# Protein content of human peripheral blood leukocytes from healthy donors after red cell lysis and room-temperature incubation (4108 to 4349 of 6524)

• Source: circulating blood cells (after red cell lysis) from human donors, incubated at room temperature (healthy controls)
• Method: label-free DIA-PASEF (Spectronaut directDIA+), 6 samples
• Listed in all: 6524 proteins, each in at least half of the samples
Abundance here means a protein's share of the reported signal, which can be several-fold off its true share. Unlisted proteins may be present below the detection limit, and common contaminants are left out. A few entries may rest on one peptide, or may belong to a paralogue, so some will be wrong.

gene name	abundance (ppm)
PARP14	8.6
GMEB2	8.6
TBL1X	8.6
ARHGEF11	8.6
MTOR	8.6
WASHC3	8.5
ASPSCR1	8.5
THEMIS	8.5
TRAP1	8.5
WDR47	8.5
IGKV2-28/IGKV2D-28	8.5
SEL1L	8.5
STX16-NPEPL1	8.5
MRPL44	8.5
IGHV1-18/IGHV1-2	8.5
ZNRF2	8.5
MED30	8.5
PURB	8.5
LEO1	8.5
ZNF24	8.5
RFESD	8.5
RILPL2	8.5
AGT	8.5
ACSF2	8.5
MRPL13	8.5
SLC25A6	8.5
GFM1	8.5
RAB12	8.4
CTDSPL	8.4
ACACA	8.4
PUM2	8.4
PYCR3	8.4
SLC27A4	8.4
TIMM22	8.4
MTMR12	8.4
BAZ1A	8.4
RBM24/RBM38	8.4
GOSR1	8.4
TANK	8.4
SF3B4	8.4
PEX19	8.4
RAP2C	8.4
PTPN2	8.4
ERLEC1	8.4
IGHV3OR16-12	8.4
CDKN2D	8.4
ABCD3	8.3
RRM2B	8.3
APOF	8.3
GOLT1B	8.3
CEP43	8.3
MRPL41	8.3
PHF3	8.3
BLOC1S4	8.3
C9orf72	8.3
TRMT112	8.3
NCAPG	8.3
BAG2	8.3
UXT	8.3
TMEM254	8.3
SEPSECS	8.3
SH2D3C	8.3
MED18	8.3
HIF1AN	8.3
QTRT1	8.3
MX1	8.3
TAF7	8.3
RABGAP1	8.3
TMBIM6	8.3
SIKE1	8.3
MICALL1	8.2
SNTB2	8.2
GUCY1A1	8.2
FUBP3	8.2
LRP1	8.2
POGLUT3	8.2
KDM3B	8.2
USP3	8.2
NMRK1	8.2
GUCY1B1	8.2
TIA1	8.2
UNC119B	8.2
MRPL46	8.2
GLT1D1	8.1
MRPL4	8.1
PYHIN1	8.1
CHSY1	8.1
MOB3C	8.1
RRP1B	8.1
CAB39L	8.1
CCR1	8.1
MTHFR	8.1
ABHD5	8.1
RPS6KB1	8.1
HEATR5B	8.1
PTDSS1	8.1
CDK2	8.1
NDUFS8	8.1
MGMT	8.1
ARAF	8
FEZ2	8
FAM169A	8
POP1	8
CLCC1	8
ATG12	8
CHTOP	8
NDUFS6	8
MED20	8
PRKAR2B	8
KANSL2	8
SLC40A1	8
AGPAT5	8
RNF141	8
PDE6D	8
CCDC9	7.9
EMC8	7.9
TBC1D10A	7.9
STRIP1	7.9
UVSSA	7.9
LGALS8	7.9
FAM98A	7.9
GRAMD4	7.9
ARMC10	7.9
GTF3C4	7.9
RSBN1L	7.9
UQCR10	7.9
ARMC1	7.9
TUBGCP4	7.9
SLC29A3	7.9
SMIM20	7.9
PHF1	7.9
FRY	7.9
POU2AF3	7.9
MRPL21	7.8
KGD4	7.8
HECTD1	7.8
SP1	7.8
HMGN5	7.8
SEC11C	7.8
MRPL45	7.8
ADCY7	7.8
TRAF6	7.8
KDM2A	7.8
CEACAM3	7.8
MRPL50	7.8
SQSTM1	7.8
BCCIP	7.8
TRIM5	7.8
CDS2	7.8
NFIC	7.8
ZDHHC17	7.8
ISCA2	7.8
FADD	7.7
KDSR	7.7
ARFGEF2	7.7
PSMG1	7.7
TUBB6	7.7
GRPEL1	7.7
GOLGB1	7.7
ALKBH5	7.7
CEP135	7.7
RAPGEF1	7.7
LRPAP1	7.7
NAXD	7.7
ATP8B4	7.7
SMPD4	7.7
VPS13D	7.7
ZBP1	7.7
IKBKE	7.7
PRMT2	7.7
RAB29	7.7
PNPLA2	7.7
SLC3A2	7.7
BRD3	7.7
EBNA1BP2	7.7
DNAJB12	7.7
YEATS4	7.7
TTC5	7.7
NEK7	7.7
CNOT2	7.6
TRIM38	7.6
CD4	7.6
PHOSPHO1	7.6
AIDA	7.6
SMARCC1	7.6
DNAJC2	7.6
PDCD11	7.6
CCPG1	7.6
WASH3P/WASH2P	7.6
DICER1	7.6
RDH14	7.6
PARP9	7.6
ARAP2	7.6
EIF1AY	7.6
HACD3	7.6
KYAT1	7.6
SURF1	7.6
DIS3L2	7.6
LTN1	7.6
DOP1B	7.6
AQR	7.6
CD226	7.6
AUH	7.6
ADGRE1	7.6
TRMT6	7.6
SNF8	7.6
HPF1	7.5
UAP1L1	7.5
CMTR1	7.5
MCRIP1	7.5
RPS10	7.5
RAB22A	7.5
TEX2	7.5
ECM1	7.5
ILKAP	7.5
DCAF8	7.5
SS18	7.5
MLYCD	7.5
CD302	7.5
CHLSN	7.5
SMN1	7.5
INTS10	7.5
SGF29	7.5
PARL	7.5
ARHGEF18	7.5
GIMAP8	7.5
MORF4L1	7.5
ARFGAP3	7.5
PPT1	7.5
TRIM33	7.5
THTPA	7.5
WDR43	7.5
VPS50	7.4
TIMM50	7.4
CA5B	7.4
AMT	7.4
SKIC8	7.4
CALCOCO2	7.4
SLC2A6	7.4
INTS6	7.4
ABHD11	7.4
MED27	7.4